== MAPRE3 (Microtubule associated protein RP/EB family member 3), Bos taurus ==

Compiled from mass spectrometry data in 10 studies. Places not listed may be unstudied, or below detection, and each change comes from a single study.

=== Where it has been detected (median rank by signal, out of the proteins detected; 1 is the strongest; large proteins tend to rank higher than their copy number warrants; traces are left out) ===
cerebral cortex	no. 460 of 1200 (1 study)
vitreous humor	no. 490 of 1200 (1 study)
anterior pituitary	no. 1000 of 3800 (1 study)
arcuate nucleus	no. 1400 of 4300 (1 study)
testis	no. 1600 of 4400 (1 study)
granulosa cells	no. 1800 of 4100 (1 study)
kidney	no. 3500 of 5200 (1 study)

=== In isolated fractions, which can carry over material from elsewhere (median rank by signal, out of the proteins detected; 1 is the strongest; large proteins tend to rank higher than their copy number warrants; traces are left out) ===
vitreous humor, extracellular vesicles	no. 220 of 970 (1 study)
oviduct, decellularized extracellular matrix	no. 390 of 2500 (1 study)
endometrium, decellularized extracellular matrix	no. 560 of 1900 (1 study)
ovarian cortex, decellularized extracellular matrix	no. 550 of 1900 (1 study)

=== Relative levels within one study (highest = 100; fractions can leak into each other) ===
oviduct decellularized extracellular matrix 100, ovarian cortex decellularized extracellular matrix 76, endometrium decellularized extracellular matrix 64, ovarian medulla decellularized extracellular matrix 50

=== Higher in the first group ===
conventional differentiation medium vs undifferentiated myoblasts in myoblast medium [primary bovine myoblast lines derived from skeletal muscle and expanded in culture]: 1.8x (n=2)

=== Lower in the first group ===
pregnancy month >7 vs month 1-2 [corpus luteum of German Fleckvieh dairy cows]: 1.7x (n=8)

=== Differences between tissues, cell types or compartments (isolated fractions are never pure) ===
endometrium vs oviduct [Bos taurus decellularized extracellular matrix]: 1.6x lower (n=10)